== SPATA18 (Mitochondria-eating protein) in Homo sapiens ==

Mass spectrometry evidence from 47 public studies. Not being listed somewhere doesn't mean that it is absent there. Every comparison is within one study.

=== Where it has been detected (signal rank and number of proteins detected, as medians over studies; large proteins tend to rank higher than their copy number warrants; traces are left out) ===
nasal epithelium ALI culture: rank 79 of 4300 (1 study)
nasal epithelium ALI culture (Homo sapiens with Severe acute respiratory syndrome coronavirus 2): rank 88 of 4300 (1 study)
air-liquid interface bronchial epithelial cultures (Homo sapiens with Rhinovirus C): rank 180 of 1900 (1 study)
sperm: rank 310 of 2600 (9 studies, middle half 160 to 420)
small airway: rank 360 of 2600 (1 study)
bronchoalveolar lavage fluid: rank 530 of 4600 (1 study)
lung airway cells: rank 480 of 1500 (1 study)
differentiated neurons: rank 870 of 3200 (1 study)
thrombus: rank 910 of 2300 (1 study)
honeycomb cyst airway: rank 1100 of 3500 (1 study)
OE19 cells: rank 1300 of 3200 (1 study)
bronchial epithelial cells: rank 1400 of 3700 (1 study)
nasal mucosa: rank 2000 of 4000 (1 study)
olfactory mucosa: rank 2100 of 3300 (1 study)
synovial fibroblasts: rank 3200 of 6000 (1 study)
tumor: rank 3400 of 6200 (1 study)
CA1 region of hippocampus: rank 3300 of 5300 (1 study)
cultured adipocytes: rank 3700 of 6000 (1 study)
bone marrow mesenchymal stromal cells: rank 4000 of 5800 (1 study)
cerebral organoids: rank 4600 of 7800 (1 study)
articular chondrocytes: rank 5000 of 7200 (1 study)
HFFF-TERT fibroblasts (Homo sapiens with Human betaherpesvirus 5): rank 5300 of 7800 (1 study)
SH-SY5Y cells: rank 5600 of 8400 (1 study)
Merkel cell carcinoma xenograft tumor (Homo sapiens with Mus musculus): rank 6400 of 11000 (1 study)
lentoid bodies: rank 6100 of 8700 (1 study)

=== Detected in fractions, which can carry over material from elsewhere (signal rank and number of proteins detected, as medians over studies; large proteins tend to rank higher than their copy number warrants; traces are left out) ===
angular gyrus, sarkosyl-insoluble fraction: rank 93 of 7500 (1 study)

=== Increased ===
bleomycin (60 ug/mL, 72 h) vs DMSO control — human A549 lung adenocarcinoma cells — 5.3x (n=5)
30 days of differentiation vs undifferentiated stem cells — human neocortex-derived neuroepithelial stem cell cultures — 25x (n=3)
60 days of differentiation vs undifferentiated stem cells — human neocortex-derived neuroepithelial stem cell cultures — 25x (n=3)
90 days of differentiation vs undifferentiated stem cells — human neocortex-derived neuroepithelial stem cell cultures — 25x (n=3)
120 days of differentiation vs undifferentiated stem cells — human neocortex-derived neuroepithelial stem cell cultures — 12x (n=2)
chronic heat stress 39 °C for 4 days vs 37 °C, Hsp90α knockout — human HEK293T cells — 4.6x (n=3)
chronic heat stress 39 °C for 4 days vs 37 °C, Hsp90β knockout — human HEK293T cells — 4.8x (n=3)
replicative senescent vs proliferative — NP-40-soluble fraction of human IMR90 lung fibroblasts — 2.4x (n=4)
iPSC-derived endothelial cells (day 21) vs undifferentiated iPSCs — human iPSC-derived endothelial cells vs human induced pluripotent stem cells — quantified only in iEC (n=3)
idiopathic pulmonary fibrosis vs non-ILD control — insoluble ECM fraction of human lung tissue — 7x (n=5)
ZNF217 knockout vs wild type — human RC-K8 lymphoma cell clones — 2x (n=4)
differentiation for 10 days vs undifferentiated, wild type — human SH-SY5Y neuroblastoma cells — 1.8x (n=3)

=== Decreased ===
osteogenic induction for 14 days vs growth medium (day 0), mock control cells — human ASC/TERT1 adipose-derived mesenchymal stem cells carrying an empty vector — 2.3x (n=3)
STIL vs FOXJ1-negative epithelium — laser-microdissected epithelial cells from human fallopian tube lesions and high-grade serous carcinoma — 6.5x (n=8)
p53 signature vs FOXJ1-negative epithelium — laser-microdissected epithelial cells from human fallopian tube lesions and high-grade serous carcinoma — 3.6x (n=5)
invasive carcinoma vs FOXJ1-negative epithelium — laser-microdissected epithelial cells from human fallopian tube lesions and high-grade serous carcinoma — 11x (n=6)
iPSC 201B7 vs parental dermal fibroblasts — human induced pluripotent stem cells 201B7 vs human dermal fibroblasts HDF1388 in culture — quantified only in Fibroblasts (n=3)
lesional vs non-lesional skin of psoriasis patients — laser-microdissected inner epidermis (excluding stratum corneum) of human skin biopsies — 1.7x (n=8)
fibrotic honeycomb airways vs non-fibrotic control airways — airway cells laser-microdissected from human lung tissue sections — 2x (n=6)
large cell carcinoma vs adenocarcinoma — early-stage non-small cell lung cancer tumours — 2x (n=22)
rosiglitazone vs DMSO (8 days) — in vitro differentiated human SGBS adipocytes — 1.9x (n=3)
10 µM TBBPS vs DMSO (8 days) — in vitro differentiated human SGBS adipocytes — 1.8x (n=4)
10 µM TCBPS vs DMSO (8 days) — in vitro differentiated human SGBS adipocytes — 1.8x (n=4)
100 mM ethanol for 48 h vs untreated — human VL-17A cells (HepG2 derivative overexpressing alcohol dehydrogenase and CYP2E1) — 2x (n=5)

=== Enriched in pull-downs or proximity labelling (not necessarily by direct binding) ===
PSMA4-BirA* pull-down vs BirA* alone — streptavidin pull-downs from human HEK293T (Flp-In T-REx 293) cells with tetracycline-induced expression of the biotin ligase BirA*, grown with biotin — 7.5x (n=4)
PSMC2-BirA* pull-down vs BirA* alone — streptavidin pull-downs from human HEK293T (Flp-In T-REx 293) cells with tetracycline-induced expression of the biotin ligase BirA*, grown with biotin — 7.4x (n=4)

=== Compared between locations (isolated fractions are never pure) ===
epithelium overlying fibroblastic foci vs IPF alveoli — laser-capture microdissected formalin-fixed lung tissue from humans — 11x lower (n=11)
FOXJ1-positive vs FOXJ1-negative epithelium — laser-microdissected epithelial cells from human fallopian tube lesions and high-grade serous carcinoma — 3.9x higher (n=25)
fibroblast-like synoviocytes vs mesenchymal stromal cells — Homo sapiens — 2.1x higher (n=5)

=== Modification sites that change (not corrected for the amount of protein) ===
S276 phosphorylation (Q8TC71): ZNF217 knockout vs wild type — human RC-K8 lymphoma cell clones — 2.8x higher (n=4)
S507 phosphorylation (Q8TC71): 10% serum (10 min) vs untreated — human cardiac myocytes (HCM) in culture — 1.7x lower (n=4)
S507 and/or S509 phosphorylation (Q8TC71): 2 µM rosiglitazone vs solvent control — differentiated human SGBS adipocytes at day 12 — 3x lower (n=4)
S507 and/or S509 phosphorylation (Q8TC71): differentiated adipocytes (solvent) vs preadipocytes — differentiated human SGBS adipocytes at day 12 vs human SGBS preadipocytes — 2.4x higher (n=4)
S509 phosphorylation (Q8TC71): 10% serum (10 min) vs untreated — human cardiac myocytes (HCM) in culture — 1.7x lower (n=4)